# Tnks1bp1 (182 kDa tankyrase-1-binding protein) in Mus musculus (entries 1 to 243 of 487)

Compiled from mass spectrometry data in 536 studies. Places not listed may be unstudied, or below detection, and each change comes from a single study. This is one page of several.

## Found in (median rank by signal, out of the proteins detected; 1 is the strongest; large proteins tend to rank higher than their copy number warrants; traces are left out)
- skin fibroblasts  rank 140 of 5400 (1 study)
- glomeruli  rank 350 of 9700 (1 study)
- ML-1 cells  rank 350 of 7000 (1 study)
- podocytes  rank 520 of 7400 (1 study)
- 3T3-L1 adipocytes  rank 340 of 3000 (1 study)
- fibroblasts  rank 550 of 6400 (2 studies, 250 to 840)
- alveolar type 2 cells  rank 440 of 3700 (1 study)
- Renca cells  rank 240 of 920 (1 study)
- colon epithelial cells  rank 600 of 5800 (4 studies, 410 to 1500)
- pancreatic cancer organoids  rank 570 of 5100 (1 study)
- liver endothelial cells  rank 520 of 4100 (1 study)
- mesangial cells  rank 480 of 3500 (1 study)
- MH22a cells  rank 670 of 6300 (1 study)
- pericytes  rank 600 of 5000 (1 study)
- lung fibroblasts  rank 730 of 7100 (1 study)
- gonadal adipose tissue  rank 700 of 6400 (1 study)
- KP-1 cells  rank 530 of 3600 (1 study)
- E0771 cells  rank 680 of 6000 (1 study)
- diaphragm  rank 700 of 6100 (1 study)
- iKras PDAC cells  rank 670 of 5100 (1 study)
- liver sinusoidal endothelial cells  rank 770 of 6500 (1 study)
- glomerular endothelial cells  rank 610 of 4000 (1 study)
- lung  rank 730 of 5700 (19 studies, middle half 480 to 1100)
- embryo head  rank 830 of 7400 (1 study)
- MEF cells  rank 710 of 5100 (1 study)
- B16-F10 cells  rank 870 of 7400 (1 study)
- MPC3 cells  rank 520 of 2500 (1 study)
- lung adenocarcinoma cells  rank 770 of 5500 (1 study)
- cardiac endothelial cells  rank 480 of 2100 (1 study)
- mini-oocytes  rank 840 of 6000 (1 study)
- NIH-3T3 cells  rank 730 of 4600 (8 studies, middle half 440 to 850)
- colon epithelium (Mus musculus with Citrobacter rodentium)  rank 870 of 6300 (1 study)
- large intestine  rank 960 of 7300 (1 study)
- Pfa1 cells  rank 740 of 4100 (1 study)
- lung tumor-derived cells  rank 500 of 1800 (1 study)
- prefrontal cortex  rank 890 of 5600 (4 studies, 540 to 1700)
- NCU10K cells  rank 720 of 3600 (1 study)
- bEnd.3 cells  rank 890 of 5300 (2 studies, 810 to 960)
- LM3 cells  rank 930 of 5800 (1 study)
- natural killer cells  rank 850 of 4600 (1 study)
- kidney glomerulus  rank 1200 of 8800 (1 study)
- stomach  rank 1100 of 7700 (3 studies, 830 to 1800)
- CLU177 cells  rank 840 of 4100 (1 study)
- KPK cells  rank 820 of 3700 (1 study)
- embryonic fibroblasts  rank 970 of 4800 (26 studies, middle half 710 to 1200)
- late 1-cell embryo  rank 1000 of 5200 (2 studies, 760 to 1300)
- pancreatic cancer cells  rank 1200 of 7100 (1 study)
- paw skin  rank 1200 of 6900 (2 studies, 1100 to 1300)
- small cell lung cancer cells  rank 1100 of 5700 (1 study)
- visceral adipose tissue  rank 1200 of 6300 (2 studies, 640 to 1800)
- forebrain  rank 1300 of 7600 (1 study)
- late 2-cell embryo  rank 1100 of 5200 (2 studies, 810 to 1400)
- aortic arch  rank 640 of 1700 (1 study)
- TtT/GF cells  rank 690 of 2000 (1 study)
- AML12 cells  rank 1000 of 4100 (3 studies, 490 to 1300)
- tenocytes  rank 1300 of 6200 (1 study)
- mammary xenograft tumor (Homo sapiens with Mus musculus)  rank 1400 of 8100 (1 study)
- cultured hippocampal neurons  rank 1100 of 4400 (1 study)
- distal colon  rank 1200 of 6000 (1 study)
- proximal colon  rank 1300 of 5900 (1 study)
- spermatogonia  rank 1300 of 5900 (2 studies, 1000 to 1500)
- dentate gyrus  rank 1000 of 3800 (2 studies, 930 to 1200)
- C2C12 cells  rank 1300 of 6100 (2 studies, 1100 to 1500)
- mammary tumor cells  rank 890 of 2700 (1 study)
- hepatoma cells  rank 1600 of 8600 (1 study)
- pulmonary artery smooth muscle cells  rank 830 of 2200 (1 study)
- LLC cells  rank 1300 of 5500 (1 study)
- pancreatic epithelial cells  rank 1300 of 5400 (1 study)
- nucleus pulposus  rank 1200 of 4300 (1 study)
- primary hepatocytes  rank 1300 of 4900 (2 studies, 1000 to 1500)
- B16 cells  rank 1400 of 5600 (1 study)
- intestine  rank 1600 of 7600 (3 studies, 1300 to 2600)
- kidney medullary cells  rank 1200 of 4200 (1 study)
- lung tumor  rank 1300 of 5000 (2 studies, 850 to 1800)
- epididymal white adipose tissue  rank 1300 of 4800 (5 studies, 540 to 2100)
- intestinal crypts  rank 1200 of 3800 (2 studies, 350 to 2000)
- subcutaneous white adipose tissue  rank 1500 of 6100 (3 studies, 810 to 1900)
- renal proximal tubule cells  rank 860 of 2000 (1 study)
- MII oocytes  rank 1400 of 5200 (3 studies, 990 to 1600)
- cortical astrocytes  rank 1600 of 6500 (1 study)
- abscess interface (Mus musculus with Staphylococcus aureus)  rank 910 of 2200 (1 study)
- mIMCD-3 cells  rank 1400 of 5100 (2 studies, 640 to 2100)
- subcutaneous adipose tissue  rank 1500 of 6200 (2 studies, 1200 to 1900)
- thalamus  rank 1900 of 8800 (1 study)
- Pfa1 embryonic fibroblasts  rank 870 of 1900 (1 study)
- neural stem cells  rank 1600 of 6200 (2 studies, 760 to 2400)
- cerebral cortex  rank 1400 of 5000 (13 studies, middle half 1400 to 2300)
- glomerulus  rank 1300 of 4200 (5 studies, 660 to 2300)
- calvarial osteoblasts  rank 1400 of 4800 (1 study)
- circle of Willis  rank 1300 of 4000 (1 study)
- granulosa cells  rank 1200 of 3200 (1 study)
- sciatic nerve  rank 1500 of 5500 (6 studies, 630 to 2500)
- aorta  rank 1400 of 4600 (2 studies, 1200 to 1600)
- dorsal root ganglion  rank 1900 of 7900 (3 studies, 1200 to 3000)
- forepaw  rank 1200 of 3500 (1 study)
- cortical neurons  rank 1700 of 6200 (4 studies, 600 to 3400)
- cortical neurons (Mus musculus with West Nile virus)  rank 1500 of 4800 (1 study)
- somites  rank 1900 of 7500 (1 study)
- cecum  rank 1400 of 4200 (1 study)
- full-grown oocytes  rank 1300 of 3200 (2 studies, 1200 to 1300)
- cecal submucosal edema  rank 1000 of 2100 (1 study)
- back skin  rank 1400 of 3600 (1 study)
- hippocampus  rank 1500 of 4300 (39 studies, middle half 980 to 1900)
- aortic root  rank 1100 of 2400 (1 study)
- brain endothelial cells  rank 1500 of 4300 (5 studies, 650 to 1600)
- CT26 cells  rank 1100 of 2100 (1 study)
- kidney abscess (Mus musculus with Staphylococcus aureus)  rank 1100 of 2100 (1 study)
- cardiac outflow tract  rank 1800 of 6200 (1 study)
- spleen  rank 1900 of 6600 (9 studies, middle half 1400 to 3400)
- posterior presomitic mesoderm  rank 2000 of 7400 (1 study)
- brain  rank 1700 of 5200 (40 studies, middle half 1100 to 2500)
- left ventricle  rank 1600 of 4800 (5 studies, 1100 to 3100)
- heart  rank 1500 of 4200 (17 studies, middle half 1200 to 2400)
- 1-cell embryo  rank 1200 of 2500 (1 study)
- liver  rank 1700 of 5100 (74 studies, middle half 1200 to 2200)
- heart left ventricle  rank 1700 of 5000 (3 studies, 1500 to 2700)
- submandibular gland  rank 1500 of 3900 (1 study)
- 4-cell embryo  rank 1500 of 3600 (2 studies, 1400 to 1500)
- right ventricle  rank 1700 of 4900 (3 studies, 1200 to 2700)
- brown adipose tissue  rank 1800 of 5300 (6 studies, 640 to 2700)
- RIL-175 cells  rank 1100 of 1900 (1 study)
- sublingual gland  rank 1500 of 3900 (1 study)
- hepatocytes  rank 2000 of 6600 (3 studies, 480 to 2200)
- ileum  rank 1900 of 6100 (1 study)
- naive CD4+ T cells  rank 1600 of 4200 (2 studies, 850 to 2400)
- B cells  rank 2100 of 6800 (2 studies, 1900 to 2200)
- left atrium  rank 1900 of 5300 (2 studies, 1600 to 2100)
- right atrium  rank 1900 of 5500 (2 studies, 1700 to 2100)
- astrocytes  rank 2200 of 6800 (2 studies, 1000 to 3300)
- kidney cortex  rank 1100 of 1800 (1 study)
- tendon  rank 1600 of 3600 (1 study)
- reprogrammed hepatocytes  rank 1600 of 3800 (1 study)
- colon (Mus musculus with Citrobacter rodentium)  rank 1800 of 4700 (1 study)
- colonic mucus  rank 1000 of 1500 (1 study)
- ovary  rank 2200 of 6900 (2 studies, 1800 to 2700)
- hippocampal neurons  rank 2300 of 7300 (2 studies, 2000 to 2700)
- intestinal organoids  rank 1600 of 3600 (2 studies, 1600 to 1700)
- embryo  rank 2000 of 5400 (2 studies, 1600 to 2400)
- pancreas  rank 2300 of 7000 (3 studies, 450 to 2400)
- cytotoxic T cells  rank 2300 of 6800 (3 studies, 2200 to 4300)
- Hepa 1-6 cells  rank 2500 of 7800 (1 study)
- pluripotent stem cells  rank 2300 of 7000 (1 study)
- C2C12 myoblasts  rank 1200 of 1700 (1 study)
- neocortex  rank 2000 of 5100 (1 study)
- Paneth cells (Mus musculus with Salmonella enterica)  rank 1900 of 4600 (1 study)
- gastric epithelial cells  rank 1900 of 4400 (1 study)
- induced regulatory T cells  rank 1800 of 3800 (1 study)
- cerebral microvessels  rank 1400 of 2300 (1 study)
- Neuro-2a cells  rank 2400 of 6900 (3 studies, 2000 to 2700)
- cancer-associated fibroblasts  rank 2200 of 5500 (1 study)
- colon  rank 1800 of 3700 (10 studies, middle half 1100 to 2100)
- C2C12 myotubes  rank 1800 of 3700 (4 studies, 880 to 1900)
- anterior presomitic mesoderm  rank 2500 of 7500 (1 study)
- peritoneal exudate cells  rank 2000 of 4700 (1 study)
- Y1 cells  rank 1700 of 3400 (1 study)
- saliva  rank 1500 of 2700 (1 study)
- Paneth cells  rank 2000 of 4600 (1 study)
- corpus callosum  rank 2100 of 5100 (2 studies, 2100 to 2200)
- NSC-34 cells  rank 2400 of 6300 (1 study)
- kidney  rank 2300 of 5800 (18 studies, middle half 1800 to 3000)
- head  rank 2300 of 5800 (1 study)
- muscle stem cells  rank 2300 of 5900 (2 studies, 1800 to 2900)
- cortex  rank 2000 of 4200 (3 studies, 780 to 2100)
- pancreatic islets  rank 2600 of 7200 (4 studies, 1600 to 3800)
- medial prefrontal cortex  rank 1500 of 2400 (1 study)
- primary myoblasts  rank 2200 of 5000 (2 studies, 2000 to 2500)
- oocytes  rank 1900 of 3600 (4 studies, 560 to 2200)
- microglia  rank 2500 of 6000 (3 studies, 1600 to 3600)
- adipose tissue  rank 2600 of 6500 (1 study)
- lymph node T cells  rank 2700 of 7000 (1 study)
- skeletal muscle  rank 2000 of 3800 (8 studies, middle half 1600 to 2400)
- peritoneal mast cells  rank 2200 of 4700 (1 study)
- muscle  rank 1900 of 3500 (2 studies, 1600 to 2200)
- intestinal epithelial cells  rank 2800 of 7300 (1 study)
- 2-cell embryo  rank 1600 of 2200 (1 study)
- skin  rank 1700 of 2700 (3 studies, 900 to 1700)
- blastocyst  rank 2200 of 4400 (3 studies, 1100 to 3000)
- gonadal white adipocytes  rank 2900 of 7600 (1 study)
- CD4+ T cells  rank 2800 of 7100 (3 studies, 1900 to 3900)
- cortico-hippocampal neurons  rank 2100 of 3800 (1 study)
- retina  rank 2500 of 5400 (6 studies, 760 to 3300)
- bone marrow  rank 3000 of 7600 (2 studies, 2600 to 3300)
- N9 microglia  rank 2700 of 6300 (1 study)
- GT1-7 cells  rank 2100 of 3700 (1 study)
- jejunum  rank 2900 of 6700 (2 studies, 1800 to 4000)
- midbrain  rank 2500 of 5100 (1 study)
- activated CD4+ T cells  rank 2500 of 4800 (1 study)
- embryonic stem cells  rank 2700 of 5600 (17 studies, middle half 2000 to 3500)
- thoracic aorta  rank 3200 of 7900 (1 study)
- small intestine  rank 2800 of 6000 (2 studies, 890 to 4700)
- cerebellum  rank 2900 of 6300 (6 studies, 1800 to 4200)
- muscle-tendon junction  rank 2100 of 3400 (1 study)
- lung neutrophils  rank 2300 of 3800 (1 study)
- femur  rank 2900 of 6200 (1 study)
- dentate gyrus granule cell layer  rank 2300 of 3700 (1 study)
- hippocampal CA pyramidal cell layer  rank 2300 of 3800 (1 study)
- neural retina  rank 3000 of 6200 (2 studies, 2800 to 3100)
- bone marrow neutrophils  rank 2300 of 3800 (2 studies, 1900 to 2700)
- soleus muscle  rank 2600 of 4800 (5 studies, 1100 to 3100)
- spleen B cells  rank 3000 of 5900 (2 studies, 2700 to 3200)
- retinal progenitor cells  rank 2700 of 4700 (1 study)
- striatum  rank 3000 of 6100 (6 studies, 1000 to 4300)
- gastruloids  rank 2900 of 5500 (1 study)
- Th2 cells  rank 3400 of 7200 (2 studies, 2900 to 3900)
- hippocampal graft (Homo sapiens with Mus musculus)  rank 3500 of 7600 (1 study)
- neuroblastoma tumor  rank 3600 of 8200 (2 studies, 3200 to 4100)
- frontal cortex  rank 3000 of 5400 (2 studies, 2700 to 3300)
- testis  rank 3700 of 8400 (3 studies, 3000 to 5700)
- hypothalamus  rank 3300 of 6700 (4 studies, 570 to 3600)
- kidney tubules  rank 3200 of 6100 (2 studies)
- spinal cord stem cell cultures  rank 2900 of 4900 (1 study)
- pelvis  rank 3200 of 6100 (1 study)
- forearm bone  rank 3500 of 6400 (1 study)
- olfactory bulb  rank 3200 of 5200 (2 studies, 2100 to 4200)
- activated B cells  rank 3900 of 7800 (2 studies, 3400 to 4400)
- spermatocytes  rank 3800 of 7000 (1 study)
- spinal cord neural stem cells  rank 3300 of 5400 (1 study)
- cultured microglia  rank 3800 of 7000 (1 study)
- CD8+ T cells  rank 3900 of 7300 (6 studies, 660 to 4900)
- CGR8 cells  rank 3800 of 6000 (1 study)
- Th17 cells  rank 3800 of 6000 (1 study)
- embryonic cerebral cortex  rank 3900 of 6200 (2 studies, 3300 to 4500)
- thymus  rank 4600 of 7900 (2 studies, 3900 to 5200)
- mast cells  rank 4200 of 6600 (1 study)
- primary neurons  rank 5100 of 9200 (1 study)
- MIN6 cells  rank 4900 of 8300 (1 study)

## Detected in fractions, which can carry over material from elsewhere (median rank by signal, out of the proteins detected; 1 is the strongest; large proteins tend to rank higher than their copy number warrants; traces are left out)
- primary myoblasts, cytoplasm  rank 230 of 3800 (1 study)
- tail tendon, soluble fraction  rank 200 of 2600 (1 study)
- iKras PDAC cells, OOPS organic phase  rank 290 of 2600 (1 study)
- iKras PDAC cells, RNA-bound proteins (OOPS interface)  rank 310 of 2200 (1 study)
- cerebral cortex, synaptoneurosomes  rank 630 of 8600 (1 study)
- pancreatic cancer cells, cell surface  rank 170 of 590 (1 study)
- embryonic fibroblasts, membranes  rank 500 of 3700 (1 study)
- lung, nuclear extract  rank 980 of 7400 (1 study)
- liver, mitochondria  rank 530 of 2000 (1 study)
- C2C12 cells, cytoplasm  rank 1000 of 6900 (1 study)
- 9091 pancreatic cancer cells, culture medium  rank 640 of 2700 (1 study)
- cerebral cortex, synaptosomes  rank 880 of 4800 (1 study)
- liver, post-nuclear supernatant  rank 790 of 3800 (1 study)
- C2C12 cells, nucleus  rank 1200 of 5800 (1 study)
- liver, extracellular matrix  rank 820 of 2800 (1 study)
- liver, nuclear extract  rank 1200 of 6500 (1 study)
- heart left ventricle, soluble fraction  rank 1500 of 5500 (1 study)